Title: Oryza sativa Os01g0603000 (Nuclear RNA binding protein)

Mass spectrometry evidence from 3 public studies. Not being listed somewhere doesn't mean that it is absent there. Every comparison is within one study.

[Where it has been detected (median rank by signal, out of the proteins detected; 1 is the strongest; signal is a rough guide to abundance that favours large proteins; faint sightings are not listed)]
seed | rank 2100 of 6000 (1 study)
leaf | rank 3600 of 7500 (3 studies, 3300 to 3700)

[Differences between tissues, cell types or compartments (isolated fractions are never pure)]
seed vs leaf [Oryza sativa]: 2-fold higher (n=3)